# Danio rerio ywhag2 – 14-3-3 protein gamma-1

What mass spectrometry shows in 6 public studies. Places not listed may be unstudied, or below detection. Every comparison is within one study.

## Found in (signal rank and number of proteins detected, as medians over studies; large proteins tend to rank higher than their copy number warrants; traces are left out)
* telencephalon | rank 83 of 700 (1 study)
* tectum and habenula | rank 120 of 720 (1 study)
* medulla oblongata | rank 120 of 580 (1 study)
* larva | rank 500 of 6000 (1 study)
* larval trunk | rank 1200 of 5700 (1 study)
* heart atrium | rank 570 of 830 (1 study)
* embryo | rank 2500 of 7700 (1 study)

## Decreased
* day 18 (early stationary phase) vs day 7 (mid-exponential phase) — zebrafish PAC2 embryonic cell line cultured cells — 2.3× (n=3)